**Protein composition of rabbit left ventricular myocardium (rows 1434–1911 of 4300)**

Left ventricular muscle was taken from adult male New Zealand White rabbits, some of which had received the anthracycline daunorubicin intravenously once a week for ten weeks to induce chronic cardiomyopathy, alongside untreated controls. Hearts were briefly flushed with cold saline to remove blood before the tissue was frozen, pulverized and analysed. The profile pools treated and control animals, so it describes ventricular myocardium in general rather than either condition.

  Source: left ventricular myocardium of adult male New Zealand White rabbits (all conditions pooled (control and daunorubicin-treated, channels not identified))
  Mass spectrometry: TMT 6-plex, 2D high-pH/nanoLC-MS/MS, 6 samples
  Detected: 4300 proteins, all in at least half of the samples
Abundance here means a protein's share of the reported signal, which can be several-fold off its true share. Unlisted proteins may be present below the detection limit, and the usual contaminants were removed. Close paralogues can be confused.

  Abhydrolase domain containing 11 (ABHD11); 0.013%
  Alpha-2-macroglobulin (A0A5F9CT93); 0.013%
  Basic leucine zipper and W2 domains 1 (BZW1); 0.013%
  Cytochrome b5 (CYB5A); 0.013%
  Acyl-coenzyme A oxidase (ACOX1); 0.013%
  NCK associated protein 1 (NCKAP1); 0.013%
  V-type proton ATPase subunit a (ATP6V0A1); 0.013%
  RNA helicase (DDX6); 0.012%
  Ubiquitin carboxyl-terminal hydrolase (UCHL1); 0.012%
  VOC domain-containing protein (A0A5F9D6V3); 0.012%
  DnaJ heat shock protein family (Hsp40) member A4 (DNAJA4); 0.012%
  CRK like proto-oncogene, adaptor protein (CRKL); 0.012%
  Polysacc_synt_4 domain-containing protein (PBDC1); 0.012%
  Activated RNA polymerase II transcriptional coactivator p15 (SUB1); 0.012%
  Nucleosome assembly protein 1 like 1 (NAP1L1); 0.012%
  Collagen type VI alpha 3 chain (G1ST52); 0.012%
  Lactamase_B domain-containing protein (G1U5N5); 0.012%
  OXA1L mitochondrial inner membrane protein (OXA1L); 0.012%
  Sad1 and UNC84 domain containing 2 (SUN2); 0.012%
  Metadherin (A0A5F9CDR1); 0.012%
  H15 domain-containing protein (A0A5F9DB66); 0.012%
  GTP-binding nuclear protein Ran (G1TFL3); 0.012%
  Large ribosomal subunit protein uL15 (RPL27A); 0.012%
  FUN14 domain containing 2 (FUNDC2); 0.012%
  Large ribosomal subunit protein uL16 (RPL10); 0.012%
  Phosphomannomutase (PMM2); 0.012%
  MIA SH3 domain ER export factor 3 (MIA3); 0.012%
  Small ribosomal subunit protein uS10 (RPS20); 0.012%
  Mitogen-activated protein kinase kinase kinase 3 (MAP3K3); 0.012%
  Protein-ribulosamine 3-kinase (FN3K); 0.012%
  Gal_mutarotas_2 domain-containing protein (GANC); 0.012%
  14-3-3 protein theta (YWHAQ); 0.012%
  LanC like 1 (LANCL1); 0.012%
  ATP-dependent RNA helicase SUPV3L1, mitochondrial (SUPV3L1); 0.012%
  G protein subunit alpha q (GNAQ); 0.012%
  Ubiquitin associated protein 2 like (UBAP2L); 0.012%
  EF-hand domain family member D2 (EFHD2); 0.012%
  Eukaryotic translation initiation factor 3 subunit D (EIF3D); 0.012%
  NEDD8-activating enzyme E1 regulatory subunit (NAE1); 0.012%
  Regulator of microtubule dynamics 1 (RMDN1); 0.012%
  Ig kappa-b4 chain C region (P01840); 0.012%
  Cytosolic purine 5'-nucleotidase (U3KNS5); 0.012%
  NFU1 iron-sulfur cluster scaffold homolog, mitochondrial (NFU1); 0.012%
  Glutamyl-tRNA(Gln) amidotransferase subunit A, mitochondrial (QRSL1); 0.012%
  Dynein light chain roadblock (G1TVQ3); 0.012%
  Splicing factor 3a subunit 1 (SF3A1); 0.012%
  Fibronectin type III and SPRY domain containing 2 (FSD2); 0.012%
  Jupiter microtubule associated homolog 1 (G1TKI8); 0.012%
  Transmembrane emp24 domain-containing protein 10 (TMED10); 0.012%
  SF3b1 domain-containing protein (G1TVG7); 0.012%
  TP53 induced glycolysis regulatory phosphatase (TIGAR); 0.012%
  Glycogen synthase kinase-3 beta (GSK3B); 0.012%
  Dehydrogenase/reductase 7B (DHRS7B); 0.012%
  Cullin 2 (CUL2); 0.012%
  Niban apoptosis regulator 2 (NIBAN2); 0.012%
  DNA polymerase delta interacting protein 2 (POLDIP2); 0.012%
  Rho GTPase activating protein 1 (ARHGAP1); 0.012%
  NRAS proto-oncogene, GTPase (NRAS); 0.012%
  ENAH actin regulator (ENAH); 0.012%
  Solute carrier family 25 member 46 (SLC25A46); 0.012%
  Golgin subfamily A conserved domain-containing protein (A0A5F9D4I7); 0.012%
  Lactate dehydrogenase D (LDHD); 0.012%
  Protein phosphatase inhibitor 2 (PPP1R2); 0.012%
  DnaJ heat shock protein family (Hsp40) member C3 (DNAJC3); 0.012%
  PEST proteolytic signal-containing nuclear protein (G1T0M8); 0.012%
  La ribonucleoprotein 1, translational regulator (LARP1); 0.012%
  Heterogeneous nuclear ribonucleoprotein U like 1 (HNRNPUL1); 0.012%
  Geranylgeranyl transferase type-2 subunit alpha (RABGGTA); 0.012%
  Pre-mRNA-processing factor 19 (PRPF19); 0.012%
  Peroxiredoxin 4 (PRDX4); 0.012%
  BRCA1 DNA repair associated (BRCA1); 0.012%
  Mesencephalic astrocyte derived neurotrophic factor (MANF); 0.012%
  Ribosomal protein L3 like (RPL3L); 0.012%
  Gamma-synuclein (SNCG); 0.012%
  Regucalcin (RGN); 0.012%
  G protein subunit beta 4 (GNB4); 0.012%
  Tubulin alpha chain (TUBA4A); 0.012%
  Rab3 GTPase-activating protein catalytic subunit (RAB3GAP1); 0.012%
  Nucleobindin 2 (NUCB2); 0.012%
  NADH dehydrogenase [ubiquinone] 1 alpha subcomplex assembly factor 4 (G1SGX5); 0.012%
  Large ribosomal subunit protein uL24 (RPL26); 0.012%
  Mitochondrial ribosomal protein L41 (MRPL41); 0.012%
  Mitochondrial import inner membrane translocase subunit (G1TNY1); 0.012%
  Dermatopontin (DPT); 0.012%
  Prefoldin subunit 5 (PFDN5); 0.012%
  Mitochondrial-processing peptidase subunit beta (PMPCB); 0.012%
  PC4 and SFRS1 interacting protein 1 (PSIP1); 0.012%
  Thioredoxin domain-containing protein 17 (G1TBW1); 0.012%
  Cullin 1 (CUL1); 0.012%
  Thymosin beta (TMSB10); 0.012%
  Adenosine 5'-monophosphoramidase HINT1 (HINT1); 0.011%
  Multimerin 2 (MMRN2); 0.011%
  Neuropilin (NRP1); 0.011%
  K Homology domain-containing protein (G1TJG3); 0.011%
  Mitochondrial ribosomal protein S5 (MRPS5); 0.011%
  Transmembrane protein 87B (TMEM87B); 0.011%
  Histone H2B (H2BC21); 0.011%
  DNA topoisomerase 2 (TOP2B); 0.011%
  Transmembrane p24 trafficking protein 2 (G1SJR4); 0.011%
  Coiled-coil domain-containing protein 58 (CCDC58); 0.011%
  Macrophage-capping protein (CAPG); 0.011%
  ATPase H+ transporting V1 subunit E1 (G1SS33); 0.011%
  Prostaglandin F2 receptor inhibitor (PTGFRN); 0.011%
  Hydroxysteroid 17-beta dehydrogenase 12 (HSD17B12); 0.011%
  Family with sequence similarity 210 member A (FAM210A); 0.011%
  Transglutaminase C-terminal domain-containing protein (G1T1B8); 0.011%
  Protein argonaute-2 (AGO2); 0.011%
  X-ray repair cross complementing 5 (XRCC5); 0.011%
  Protein-serine/threonine kinase (PDK3); 0.011%
  Adenosine kinase (ADK); 0.011%
  Golgi reassembly stacking protein 2 (GORASP2); 0.011%
  Thymopoietin (TMPO); 0.011%
  Proteasome subunit alpha type (PSMA4); 0.011%
  Solute carrier family 44 member 2 (SLC44A2); 0.011%
  Signal transducing adaptor molecule (STAM); 0.011%
  Mitochondrial ribosomal protein S23 (MRPS23); 0.011%
  KH RNA binding domain containing, signal transduction associated 1 (KHDRBS1); 0.011%
  Torsin 1A interacting protein 2 (TOR1AIP2); 0.011%
  Small ribosomal subunit protein mS39 (G1SYR2); 0.011%
  116 kDa U5 small nuclear ribonucleoprotein component (EFTUD2); 0.011%
  Mitochondrial ribosomal protein S27 (MRPS27); 0.011%
  Transportin 1 (TNPO1); 0.011%
  Phenylalanyl-tRNA synthetase (FARS2); 0.011%
  Ubiquitin like modifier activating enzyme 2 (UBA2); 0.011%
  Methylthioribose-1-phosphate isomerase (MRI1); 0.011%
  ATP binding cassette subfamily D member 3 (ABCD3); 0.011%
  General transcription factor IIi (GTF2I); 0.011%
  Succinate dehydrogenase assembly factor 2, mitochondrial (SDHAF2); 0.011%
  Leucine rich repeat containing 57 (LRRC57); 0.011%
  Phosphatidylinositol-5-phosphate 4-kinase type 2 beta (PIP4K2B); 0.011%
  Large ribosomal subunit protein eL27 (RPL27); 0.011%
  Dehydrogenase E1 and transketolase domain containing 1 (DHTKD1); 0.011%
  Sacchrp_dh_NADP domain-containing protein (G1SEN8); 0.011%
  Mannose-6-phosphate isomerase (MPI); 0.011%
  Copine 3 (CPNE3); 0.011%
  Enhancer of rudimentary homolog (G1SM70); 0.011%
  Dehydrogenase/reductase 1 (DHRS1); 0.011%
  Lysocardiolipin acyltransferase 1 (LCLAT1); 0.011%
  Isochorismatase domain-containing protein (A0A5F9DVC5); 0.011%
  Adipocyte plasma membrane-associated protein (APMAP); 0.011%
  Beta-2-microglobulin (B2M); 0.011%
  Endoplasmic reticulum junction formation protein lunapark (LNPK); 0.011%
  Translocation protein SEC62 (SEC62); 0.011%
  Phosphodiesterase (PDE3A); 0.011%
  Iron-sulfur cluster assembly 2 (ISCA2); 0.011%
  ADP ribosylation factor like GTPase 8A (ARL8A); 0.011%
  SUMO1 activating enzyme subunit 1 (SAE1); 0.011%
  Adaptor protein, phosphotyrosine interacting with PH domain and leucine zipper 1 (APPL1); 0.011%
  Ig kappa-b4 chain C region (K-BAS); 0.011%
  Lectin, mannose binding 2 (LMAN2); 0.011%
  Apolipoprotein B (APOB); 0.011%
  Glutamyl-tRNA(Gln) amidotransferase subunit B, mitochondrial (GATB); 0.011%
  Mitofusin 2 (MFN2); 0.011%
  DnaJ heat shock protein family (Hsp40) member C7 (DNAJC7); 0.011%
  Tenascin XB (G1SSA8); 0.011%
  Signal recognition particle subunit SRP72 (SRP72); 0.011%
  Interferon induced protein with tetratricopeptide repeats 3 (IFIT3); 0.011%
  Lysosomal associated membrane protein 1 (LAMP1); 0.011%
  Solute carrier family 12 member 4 (SLC12A4); 0.011%
  Complex I-MNLL (A0A5F9D7S8); 0.011%
  Leucine rich repeat containing 39 (LRRC39); 0.011%
  Mitochondrial fission factor (G1SCM2); 0.011%
  Nuclear autoantigenic sperm protein (NASP); 0.011%
  Wiskott-Aldrich syndrome protein family member (WASF2); 0.011%
  Desmocollin 2 (DSC2); 0.011%
  Protein arginine methyltransferase 1 (PRMT1); 0.011%
  NAD kinase 2, mitochondrial (NADK2); 0.011%
  Leucine zipper and CTNNBIP1 domain-containing protein (LZIC); 0.011%
  V-type proton ATPase subunit (ATP6V0D1); 0.011%
  Glycine N-acyltransferase (GLYAT); 0.011%
  Tubulin alpha chain (TUBA1B); 0.011%
  Myocilin (MYOC); 0.011%
  IST1 homolog (IST1); 0.011%
  Formin homology 2 domain containing 3 (FHOD3); 0.011%
  Small monomeric GTPase (A0A5F9D8Q7); 0.011%
  Protocadherin 7 (PCDH7); 0.011%
  V-type proton ATPase subunit H (ATP6V1H); 0.011%
  Aldo-keto reductase family 1 member B10 (AKR1B10); 0.011%
  Cytoplasmic linker associated protein 1 (CLASP1); 0.011%
  Vacuolar protein sorting-associated protein 29 (VPS29); 0.011%
  Cystatin B (CSTB); 0.011%
  Afamin (AFM); 0.011%
  Progesterone receptor membrane component 1 (PGRMC1); 0.011%
  Complement C3 (G1SYK4); 0.011%
  Rap1 GTPase-GDP dissociation stimulator 1 (RAP1GDS1); 0.011%
  Mitochondrial ribosomal protein S18A (MRPS18A); 0.011%
  Monocarboxylate transporter 1 (SLC16A1); 0.011%
  Translocase of inner mitochondrial membrane 10 (TIMM10); 0.011%
  NEDD8-activating enzyme E1 catalytic subunit (UBA3); 0.011%
  Eukaryotic translation initiation factor 4E (EIF4E); 0.011%
  CutA divalent cation tolerance homolog (CUTA); 0.011%
  Actin-related protein 2/3 complex subunit 3 (ARPC3); 0.011%
  Protein phosphatase, Mg2+/Mn2+ dependent 1K (PPM1K); 0.011%
  RAB3 GTPase activating non-catalytic protein subunit 2 (RAB3GAP2); 0.01%
  Mitochondrial ribosomal protein L11 (MRPL11); 0.01%
  Poly [ADP-ribose] polymerase (PARP1); 0.01%
  Glucose-6-phosphate 1-dehydrogenase (G6PD); 0.01%
  Epiplakin (EPPK1); 0.01%
  Glycerol kinase (A0A5F9CLL4); 0.01%
  A-kinase anchoring protein 1 (AKAP1); 0.01%
  Methylmalonic aciduria type A homolog, mitochondrial (MMAA); 0.01%
  Peptidylprolyl isomerase (FKBP10); 0.01%
  Mitochondrial ribosome recycling factor (MRRF); 0.01%
  Glutathione S-transferase alpha I (GSTA5); 0.01%
  Rhomboid domain-containing protein (G1SU02); 0.01%
  Mitochondrial ribosomal protein L19 (MRPL19); 0.01%
  Small nuclear ribonucleoprotein Sm D2 (SNRPD2); 0.01%
  BICD cargo adaptor 2 (BICD2); 0.01%
  Heterogeneous nuclear ribonucleoprotein D like (HNRNPDL); 0.01%
  26S proteasome non-ATPase regulatory subunit 5 (PSMD5); 0.01%
  Solute carrier family 25 member 1 (SLC25A1); 0.01%
  Peripherin (PRPH); 0.01%
  A-kinase anchoring protein 7 (AKAP7); 0.01%
  Twinfilin actin binding protein 1 (TWF1); 0.01%
  Torsin-1A-interacting protein 1 (A0A5F9CZL4); 0.01%
  NADH-ubiquinone oxidoreductase chain 1 (MT-ND1); 0.01%
  ADP ribosylation factor 5 (ARF5); 0.01%
  E2 ubiquitin-conjugating enzyme (UBE2K); 0.01%
  Small ribosomal subunit protein uS11 (RPS14); 0.01%
  Sirtuin 2 (SIRT2); 0.01%
  Inositol polyphosphate-1-phosphatase (INPP1); 0.01%
  Fat storage inducing transmembrane protein 2 (FITM2); 0.01%
  Myotrophin (MTPN); 0.01%
  Retinol dehydrogenase 14 (RDH14); 0.01%
  Lipoprotein lipase (LPL); 0.01%
  BCS1-like protein (BCS1L); 0.01%
  CD109 molecule (CD109); 0.01%
  Integrin beta (ITGB5); 0.01%
  Microtubule-associated protein RP/EB family member 2 (MAPRE2); 0.01%
  DEAD box protein 5 (DDX5); 0.01%
  Mitochondrial import inner membrane translocase subunit TIM50 (TIMM50); 0.01%
  39S ribosomal protein L9, mitochondrial (G1SFB2); 0.01%
  Endophilin-B1 (SH3GLB1); 0.01%
  DnaJ homolog subfamily A member 1 (G1SML9); 0.01%
  Dual specificity protein phosphatase (G1TAT4); 0.01%
  Ras homolog family member G (RHOG); 0.01%
  Serine/threonine-protein phosphatase 2A 56 kDa regulatory subunit delta isoform (PPP2R5D); 0.01%
  RNA binding motif protein 25 (RBM25); 0.01%
  Proteasome inhibitor PI31 subunit (PSMF1); 0.01%
  Inositol-polyphosphate 5-phosphatase (A0A5F9C4X4); 0.01%
  Vacuolar protein-sorting-associated protein 36 (VPS36); 0.01%
  Protein kinase AMP-activated non-catalytic subunit beta 2 (PRKAB2); 0.01%
  Platelet and endothelial cell adhesion molecule 1 (PECAM1); 0.01%
  Mitochondrial ribosomal protein L47 (MRPL47); 0.01%
  Rac family small GTPase 1 (RAC1); 0.01%
  GB1/RHD3-type G domain-containing protein (G1SKC9); 0.01%
  Elongin-C (ELOC); 0.01%
  Apolipoprotein E (APOE); 0.01%
  Coiled-coil domain-containing protein 43 (CCDC43); 0.01%
  NTF2 domain-containing protein (NUTF2); 0.01%
  Low molecular weight cytosolic acid phosphatase (G1T489); 0.01%
  ATP binding cassette subfamily C member 4 (ABCC4); 0.01%
  Microfibril associated protein 5 (MFAP5); 0.0099%
  Dehydrogenase/reductase 7 (DHRS7); 0.0099%
  Syntaxin binding protein 3 (STXBP3); 0.0099%
  Dihydroorotate dehydrogenase (quinone), mitochondrial (DHODH); 0.0099%
  Kelch like family member 31 (KLHL31); 0.0099%
  Adducin 1 (ADD1); 0.0099%
  BCL2-associated athanogene 6 (BAG6); 0.0099%
  Intercellular adhesion molecule 1 (ICAM1); 0.0098%
  Mitogen-activated protein kinase kinase kinase 20 (MAP3K20); 0.0098%
  Eukaryotic initiation factor 4A-I (EIF4A1); 0.0098%
  Protein disulfide isomerase family A member 5 (PDIA5); 0.0098%
  Ubiquitin carboxyl-terminal hydrolase 7 (USP7); 0.0098%
  ATP synthase subunit s, mitochondrial (DMAC2L); 0.0098%
  Apoptosis inhibitor 5 (API5); 0.0098%
  Small ArfGAP 1 (SMAP1); 0.0098%
  RBR-type E3 ubiquitin transferase (ARIH1); 0.0098%
  Switching B cell complex subunit SWAP70 (SWAP70); 0.0098%
  Coenzyme A synthase (COASY); 0.0097%
  Coiled-coil domain-containing protein 93 (CCDC93); 0.0097%
  SEC22 homolog B, vesicle trafficking protein (gene/pseudogene) (SEC22B); 0.0097%
  Osteoclast-stimulating factor 1 (G1TCW2); 0.0097%
  Nucleoside diphosphate kinase (NME4); 0.0097%
  Pleckstrin homology like domain family B member 2 (PHLDB2); 0.0097%
  small monomeric GTPase (RAB5C); 0.0097%
  Cytochrome c oxidase copper chaperone COX17 (COX17); 0.0097%
  Allograft inflammatory factor 1 (AIF1); 0.0097%
  Apolipoprotein C-I (apoCI); 0.0097%
  ClpB homolog, mitochondrial AAA ATPase chaperonin (CLPB); 0.0097%
  RING-type domain-containing protein (G1T143); 0.0097%
  Ubiquitin specific peptidase 47 (USP47); 0.0096%
  RNA helicase (DHX9); 0.0096%
  Tetratricopeptide repeat domain 1 (TTC1); 0.0096%
  Ran GTPase activating protein 1 (RANGAP1); 0.0096%
  Protein lin-7 homolog (LIN7C); 0.0096%
  Kinesin family member 1C (KIF1C); 0.0095%
  SLAIN motif family member 2 (SLAIN2); 0.0095%
  Rac family small GTPase 2 (RAC2); 0.0095%
  Aldo_ket_red domain-containing protein (LOC100353185); 0.0095%
  Alpha-L-fucosidase I (FUCA1); 0.0095%
  Tr-type G domain-containing protein (HBS1L); 0.0095%
  Epsilon-trimethyllysine 2-oxoglutarate dioxygenase (TMLHE); 0.0095%
  Solute carrier family 30 member 9 (SLC30A9); 0.0095%
  2-5 oligoadenylate synthase (OAS2); 0.0095%
  Na(+)/H(+) exchange regulatory cofactor NHE-RF2 (NHERF2); 0.0095%
  Voltage-gated monoatomic cation channel TMEM109 (TMEM109); 0.0095%
  Prealbumin-like fold domain-containing protein (G1TP59); 0.0094%
  RNA helicase (DDX46); 0.0094%
  Tetraspanin (A0A5F9CFE1); 0.0094%
  26S proteasome non-ATPase regulatory subunit 9 (G1SL46); 0.0094%
  Phosphodiesterase (PDE1C); 0.0094%
  Fibroblast activation protein alpha (FAP); 0.0094%
  Muscleblind like splicing regulator 1 (MBNL1); 0.0094%
  Dynamin-type G domain-containing protein (G1TLY6); 0.0094%
  Guanylate kinase (A0A5F9C759); 0.0094%
  RUN and FYVE domain containing 1 (RUFY1); 0.0094%
  Endoplasmic reticulum oxidoreductase 1 alpha (ERO1A); 0.0094%
  Biglycan (BGN); 0.0093%
  Nucleoside diphosphate kinase (NME1); 0.0093%
  Eukaryotic translation initiation factor 4 gamma 3 (EIF4G3); 0.0093%
  Heat shock protein family A (Hsp70) member 4 like (HSPA4L); 0.0093%
  C1q domain-containing protein (LOC100352491); 0.0093%
  Protein FAM136A (G1TDN1); 0.0093%
  Threonyl-tRNA synthetase (TARS2); 0.0093%
  Prefoldin subunit 1 (PFDN1); 0.0093%
  Vacuolar-sorting protein SNF8 (SNF8); 0.0093%
  Ubiquilin 1 (UBQLN1); 0.0093%
  ATP synthase mitochondrial F1 complex assembly factor 1 (ATPAF1); 0.0093%
  RNA binding motif protein 39 (RBM39); 0.0093%
  Glutamate--cysteine ligase (GCLC); 0.0093%
  SEC61 translocon alpha 1 subunit (SEC61A1); 0.0093%
  SRA1 domain-containing protein (SRA1); 0.0093%
  RNA binding protein, mRNA processing factor (RBPMS); 0.0092%
  HECT and RLD domain containing E3 ubiquitin protein ligase 4 (HERC4); 0.0092%
  Eukaryotic translation initiation factor 1A (EIF1A); 0.0092%
  Acyl-CoA binding domain containing 3 (ACBD3); 0.0092%
  ESCRT-II complex subunit VPS25 (VPS25); 0.0092%
  Coiled-coil-helix-coiled-coil-helix domain containing 6 (CHCHD6); 0.0092%
  Microsomal glutathione S-transferase (MGST3); 0.0092%
  Tripeptidyl aminopeptidase (TPP1); 0.0092%
  Ribosome-releasing factor 2, mitochondrial (GFM2); 0.0092%
  Chloride intracellular channel protein (CLIC5); 0.0092%
  Complement factor H (G1TBS8); 0.0091%
  Gamma-glutamylcyclotransferase (G1SNK5); 0.0091%
  MYB binding protein 1a (MYBBP1A); 0.0091%
  Dolichyl-diphosphooligosaccharide--protein glycotransferase (STT3B); 0.0091%
  Ataxin 2 (ATXN2); 0.0091%
  Large ribosomal subunit protein eL29 (RPL29); 0.009%
  Glutaredoxin 5 (GLRX5); 0.009%
  High mobility group nucleosome binding domain 1 (G1U7S9); 0.009%
  Methionine adenosyltransferase 2 subunit beta (MAT2B); 0.009%
  Dolichyl-diphosphooligosaccharide--protein glycosyltransferase subunit MAGT1 (MAGT1); 0.009%
  Secretory carrier-associated membrane protein (SCAMP3); 0.009%
  Phosphodiesterase (PDE4D); 0.009%
  Coatomer protein complex subunit gamma 2 (COPG2); 0.009%
  15 kDa phosphoprotein enriched in astrocytes (PEA15); 0.009%
  Protein S100 (S100A4); 0.009%
  YME1 like 1 ATPase (YME1L1); 0.009%
  Atlastin GTPase 3 (ATL3); 0.009%
  HtrA serine peptidase 2 (HTRA2); 0.009%
  Succinate dehydrogenase [ubiquinone] cytochrome b small subunit (BCO2); 0.0089%
  Ro60, Y RNA binding protein (RO60); 0.0089%
  Ribosomal protein lateral stalk subunit P1 (RPLP1); 0.0089%
  Heterogeneous nuclear ribonucleoprotein R (HNRNPR); 0.0089%
  Glycosyl-phosphatidylinositol-specific phospholipase D (GPLD1); 0.0089%
  Armadillo repeat-containing protein 1 (ARMC1); 0.0089%
  DEK proto-oncogene (DEK); 0.0089%
  Protein-serine/threonine kinase (BCKDK); 0.0089%
  DLG associated protein 4 (A0A5F9CW00); 0.0089%
  ML domain-containing protein (GM2A); 0.0089%
  Transmembrane protein 126A (TMEM126A); 0.0089%
  Proline rich coiled-coil 2C (PRRC2C); 0.0089%
  Musashi RNA binding protein 2 (MSI2); 0.0088%
  AIR carboxylase (PAICS); 0.0088%
  Mitogen-activated protein kinase 14 (MAPK13); 0.0088%
  Vacuolar protein sorting-associated protein 28 homolog (VPS28); 0.0088%
  Mitochondrial ribosomal protein L38 (MRPL38); 0.0088%
  Enolase-phosphatase E1 (ENOPH1); 0.0088%
  Staufen double-stranded RNA binding protein 1 (STAU1); 0.0088%
  E1 ubiquitin-activating enzyme (UBA6); 0.0088%
  Procollagen-proline 4-dioxygenase (P4HA2); 0.0088%
  Mitogen-activated protein kinase kinase 3 (MAP2K3); 0.0088%
  FLNA protein (Predicted) (RA_m006_jsm7BED4f); 0.0088%
  Ubiquitin specific peptidase 28 (USP28); 0.0087%
  Adenosine aminohydrolase (ADA); 0.0087%
  Ribosomal_L18e/L15P domain-containing protein (LOC100350944); 0.0087%
  Copper chaperone for superoxide dismutase (CCS); 0.0087%
  TAR DNA binding protein (TARDBP); 0.0087%
  Cyclin Y (CCNY); 0.0087%
  Cysteine and glycine-rich protein 2 (A0A5F9DSN3); 0.0087%
  Tripartite motif containing 28 (TRIM28); 0.0087%
  Nitrilase 1 (NIT1); 0.0087%
  Peptidylprolyl isomerase (FKBP5); 0.0087%
  Serine/arginine-rich splicing factor 7 (SRSF7); 0.0087%
  Nardilysin convertase (NRDC); 0.0087%
  Junctional adhesion molecule 1 (F11R); 0.0087%
  Small ribosomal subunit protein eS27 (RPS27); 0.0087%
  Kinesin family member 13A (KIF13A); 0.0087%
  Adenosylhomocysteinase like 1 (AHCYL1); 0.0087%
  Hematopoietic cell-specific Lyn substrate 1 (HCLS1); 0.0086%
  Ankyrin 1 (A0A5F9D7M1); 0.0086%
  Protein phosphatase 1A (PPM1A); 0.0086%
  Clusterin (CLU); 0.0086%
  SAC1 like phosphatidylinositide phosphatase (SACM1L); 0.0086%
  NADH:ubiquinone oxidoreductase complex assembly factor 5 (NDUFAF5); 0.0086%
  26S proteasome non-ATPase regulatory subunit 8 (PSMD8); 0.0086%
  Protein phosphatase 6 regulatory subunit 3 (PPP6R3); 0.0086%
  Myosin ID (MYO1D); 0.0086%
  Coiled-coil domain containing 50 (CCDC50); 0.0086%
  Dual specificity phosphatase 27, atypical (DUSP27); 0.0086%
  E3 ubiquitin-protein ligase RNF114 (RNF114); 0.0086%
  Canopy FGF signaling regulator 3 (CNPY3); 0.0086%
  Threonine synthase like 1 (THNSL1); 0.0085%
  SIK family kinase 3 (SIK3); 0.0085%
  Complex I-B12 (NDUFB3); 0.0085%
  Charged multivesicular body protein 2B (CHMP2B); 0.0085%
  Aldehyde dehydrogenase (ALDH3A2); 0.0085%
  Protein preY, mitochondrial (PYURF); 0.0085%
  Rho GTPase activating protein 18 (ARHGAP18); 0.0085%
  Sidoreflexin (SFXN3); 0.0085%
  39S ribosomal protein L59, mitochondrial (GADD45GIP1); 0.0085%
  Protein phosphatase, Mg2+/Mn2+ dependent 1F (PPM1F); 0.0085%
  Cysteine and histidine rich domain containing 1 (CHORDC1); 0.0085%
  von Willebrand factor (VWF); 0.0085%
  Ras-related GTP-binding protein (RRAGC); 0.0085%
  Ornithine--oxo-acid aminotransferase (OAT); 0.0085%
  Latexin (LXN); 0.0085%
  Rad60-SLD domain-containing protein (A0A5F9CXV9); 0.0085%
  Eukaryotic translation initiation factor 3 subunit K (EIF3K); 0.0085%
  Calcium uniporter protein (MCU); 0.0085%
  Myosin phosphatase Rho interacting protein (A0A5F9D867); 0.0084%
  COP9 signalosome complex subunit 6 (COPS6); 0.0084%
  Uncharacterized protein (G1SL57); 0.0084%
  RanBD1 domain-containing protein (G1SEW3); 0.0084%
  Mitochondrial ribosomal protein L45 (MRPL45); 0.0084%
  Cytochrome c oxidase assembly factor 6 homolog (LOC100354303); 0.0084%
  Cleavage and polyadenylation specificity factor subunit 5 (NUDT21); 0.0084%
  CLPTM1 regulator of GABA type A receptor forward trafficking (CLPTM1); 0.0084%
  Sorting nexin (SNX9); 0.0084%
  Cytochrome c oxidase subunit 1 (MT-CO1); 0.0083%
  Mitochondrial ribosomal protein S28 (MRPS28); 0.0083%
  Lysophospholipase like 1 (LYPLAL1); 0.0083%
  Acylglycerol kinase (AGK); 0.0083%
  Zinc binding alcohol dehydrogenase domain containing 2 (ZADH2); 0.0083%
  Ubiquitination factor E4A (UBE4A); 0.0083%
  Alpha-synuclein (SNCA); 0.0083%
  Small ubiquitin-related modifier (A0A5F9CK37); 0.0083%
  Matrix AAA peptidase interacting protein 1 (G1TET3); 0.0083%
  Small ribosomal subunit protein uS19 (RPS15); 0.0083%
  Septin-8 (KIF3A); 0.0083%
  RCSD domain containing 1 (RCSD1); 0.0083%
  Follistatin like 1 (FSTL1); 0.0083%
  Chromobox 3 (G1SHM1); 0.0083%
  SH3 domain containing GRB2 like 2, endophilin A1 (SH3GL2); 0.0083%
  Cleavage and polyadenylation specificity factor subunit 6 (CPSF6); 0.0083%
  Serine/threonine-protein phosphatase 2A 56 kDa regulatory subunit (PPP2R5A); 0.0082%
  Small ribosomal subunit protein eS24 (RPS24); 0.0082%
  Myosin light chain kinase, smooth muscle (MYLK); 0.0082%
  Integrin subunit beta 1 binding protein 2 (ITGB1BP2); 0.0082%
  VLIG-type G domain-containing protein (G1TT67); 0.0082%
  Sorbin and SH3 domain containing 3 (SORBS3); 0.0082%
  CDV3 homolog (CDV3); 0.0082%
  Thioredoxin 2 (TXN2); 0.0082%
  Plasma membrane calcium-transporting ATPase 1 (ATP2B1); 0.0082%
  Heme binding protein 1 (HEBP1); 0.0082%
  EF-hand domain family member D1 (EFHD1); 0.0082%
  Ankyrin repeat and MYND domain containing 2 (ANKMY2); 0.0082%
  Mitochondrial ribosomal protein S25 (MRPS25); 0.0082%
  Chloride intracellular channel protein (CLIC2); 0.0082%
  Malonyl-CoA-acyl carrier protein transacylase (MCAT); 0.0082%
  Small acidic protein (C11orf58); 0.0082%
  Polypeptide N-acetylgalactosaminyltransferase (GALNT2); 0.0082%
  CD93 molecule (CD93); 0.0082%
  Zinc finger CCCH domain-containing protein 15 (G1T275); 0.0081%
  5-nucleotidase, cytosolic IA (NT5C1A); 0.0081%
  Heat shock factor binding protein 1 (HSBP1); 0.0081%
  Glycine cleavage system H protein, mitochondrial (GCSH); 0.0081%
  Rho GTPase activating protein 5 (ARHGAP5); 0.0081%
  Protein-histidine N-methyltransferase (SETD3); 0.0081%
  Sperm-associated antigen 7 (SPAG7); 0.0081%
  Mago homolog B, exon junction complex subunit (MAGOHB); 0.0081%
  NDRG family member 4 (NDRG4); 0.0081%
  Large ribosomal subunit protein eL32 (RPL32); 0.0081%
  LRRcap domain-containing protein (G1TDN3); 0.0081%
  Serum amyloid A-2 protein (SAA2/SAA1); 0.0081%
  Microfibril associated protein 4 (MFAP4); 0.0081%
  Transformer 2 beta homolog (TRA2B); 0.0081%